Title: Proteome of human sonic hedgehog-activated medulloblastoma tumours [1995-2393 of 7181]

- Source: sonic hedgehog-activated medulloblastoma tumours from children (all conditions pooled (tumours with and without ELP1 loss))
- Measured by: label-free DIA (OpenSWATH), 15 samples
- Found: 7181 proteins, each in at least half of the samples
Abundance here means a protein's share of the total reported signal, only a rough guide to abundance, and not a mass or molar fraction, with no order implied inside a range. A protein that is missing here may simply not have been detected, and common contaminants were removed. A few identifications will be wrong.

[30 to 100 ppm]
- AAK1
- AASS
- ABAT
- ABCD3
- ABHD14B
- ACOT9
- ACSL1
- ACSL3
- ACTR10
- ADO
- AGO1
- AGPS
- AKAP8L
- ALAD
- ALDH1L2
- ALDH5A1
- AMPD2
- AMPH
- ANAPC1
- AP3B1
- AP3B2
- APIP
- ARF6
- ARID1B
- ASF1A
- ASNS
- ATAD3A
- ATAD3B
- ATG3
- ATG7
- ATL3
- ATP6V1F
- B2M
- BABAM2
- BACC1
- BCCIP
- BDH1
- BIN1
- BRD4
- BROX
- BTF3
- CARM1
- CCDC22
- CCS
- CD2BP2
- CD59
- CDK1
- CDK2
- CDKN2AIP
- CDS2
- CDV3
- CFDP1
- CHID1
- CLGN
- CLPB
- CLTB
- CNPY3
- CNTN2
- COASY
- COL15A1
- COPS5
- COPS7B
- COQ9
- COX7C
- CRACD
- CREB1
- CRYAB
- CSTF2
- CTNNBL1
- CTR9
- CYB5A
- CYP51A1
- DCAF7
- DCC
- DCP1A
- DCTN3
- DCXR
- DDI2
- DDRGK1
- DDX50
- DES
- DHX16
- DHX8
- DIP2B
- DLGAP4
- DNAJA3
- DNAJC11
- DNAJC7
- DNMT1
- DPM1
- DTD1
- DYNLT1
- EDC3
- EEF1E1
- EFL1
- EHD3
- EHMT2
- EIF2B5
- EIF3H
- EIF3K
- ELAC2
- ELAVL4
- ENG
- ENSA
- EPB41L1
- ERLIN1
- EXOC2
- EXOC7
- EXOSC7
- FAHD1
- FAM120A
- FAU
- FECH
- FHL2
- FIS1
- FKBP8
- FMR1
- FSD1
- FTSJ3
- GAK
- GAMT
- GATD1
- GATM
- GBE1
- GCLC
- GCSH
- GLIPR2
- GLRX5
- GLS
- GNAQ
- GNAZ
- GNE
- GNL3
- GNPDA2
- GRPEL1
- GSK3B
- GTF3C2
- H1-0
- HAGH
- HIP1R
- HMG20A
- HMGCS1
- HRAS
- HSBP1
- HSDL2
- HSPBP1
- HTRA2
- IGKV4-1
- INSM1
- INTS3
- IQGAP2
- IRF2BP2
- IST1
- ITGA1
- IWS1
- KANK2
- KIF5A
- KMT2C
- KPNA3
- KPNA6
- L1CAM
- LAMP1
- LAMP2
- LAS1L
- LCMT1
- LEMD2
- LIG1
- LIMA1
- LNPEP
- LNPK
- LPCAT1
- LSM14B
- LSS
- LUC7L
- MAGED2
- MAP2K1
- MAP2K4
- MAP4K4
- MAPK3
- MECP2
- MESD
- METTL15
- MFGE8
- MKI67
- MMS19
- MOB4
- MPI
- MPRIP
- MRPL1
- MRPL12
- MRPL37
- MRPS22
- MTX2
- MVB12A
- MYDGF
- NAPB
- NBEA
- NCBP2
- NCLN
- NCSTN
- NDUFA2
- NDUFA7
- NDUFB11
- NDUFB6
- NDUFB8
- NDUFB9
- NDUFS4
- NDUFS7
- NEDD4L
- NELFA
- NFYB
- NFYC
- NIF3L1
- NIPBL
- NMT1
- NOVA1
- NPC2
- NSDHL
- NT5C
- NUDCD2
- NUDT3
- NUP188
- NUP35
- NUP43
- NXN
- OAT
- P0DOX2 Immunoglobulin alpha-2 heavy chain
- P0DOX5 Immunoglobulin gamma-1 heavy chain
- P3H1
- P4HA1
- PAIP1
- PALLD
- PANK4
- PARVA
- PBDC1
- PCIF1
- PCYT1A
- PDCD11
- PDE12
- PDLIM7
- PDXK
- PEF1
- PFDN4
- PGAM5
- PHF5A
- PHYHIPL
- PICALM
- PIK3C2A
- PITHD1
- PLCB3
- PMPCB
- POFUT1
- POGLUT3
- POLD2
- POLDIP2
- POLR2C
- POLR2E
- PPIE
- PPIF
- PPIG
- PPIL4
- PPM1B
- PPP1R9B
- PPP2CA
- PPP2R1B
- PPP3CB
- PPP3R1
- PPP6R3
- PPWD1
- PRAF2
- PREB
- PRKACB
- PRKCB
- PRPF3
- PRPF38A
- PRPSAP1
- PRRC1
- PRRC2C
- PSMD10
- PSMD9
- PSME3
- PTCD3
- PTGR2
- PTK2
- PTPRS
- PTRHD1
- PYCR1
- Q56UQ5 TPT1-like protein
- RAB2B
- RAB3GAP1
- RABGGTA
- RALA
- RALGAPA1
- RALGAPB
- RB1
- RBM17
- RBM22
- RCOR1
- RCOR3
- REEP5
- RFC5
- RHOT1
- RHOT2
- RIDA
- RIF1
- RING1
- RNASEH2A
- RNMT
- RPL10
- RPL26
- RPL27
- RPL32
- RPL36
- RPS27
- RTF1
- RUFY1
- S100A10
- S100B
- SAR1B
- SCAF4
- SCAMP1
- SEC16A
- SEC24B
- SEC61A1
- SFRP1
- SIK3
- SLC25A1
- SLK
- SMAP
- SORBS1
- SP100
- SREK1
- STAG1
- STAU1
- STK24
- STK39
- STT3B
- STUB1
- STX1A
- STX4
- STX7
- SUMO1
- SUPV3L1
- SYN1
- SYNE1
- SYNM
- TARS2
- TATDN1
- TBC1D9B
- TBCE
- TBL1X
- TBL3
- TEPSIN
- THBS1
- THOC3
- THYN1
- TM9SF3
- TM9SF4
- TMED5
- TMED7
- TMEM109
- TMX4
- TNXB
- TOM1
- TPD52
- TPM1
- TRIM25
- TRIM33
- TRMT2A
- TST
- TTC38
- TUBGCP3
- TXNRD2
- UBA5
- UBLCP1
- UBQLN1
- UCHL5
- UNC45A
- UQCRQ
- USP11
- VASP
- VCAN
- VIRMA
- VPS11
- VPS16
- VPS18
- VPS36
- VPS37B
- VPS45
- WASL
- WBP11
- WDFY1
- WRNIP1
- XAB2
- ZC3H11A
- ZC3H4
- ZMYM2
- ZNF326
- ZPR1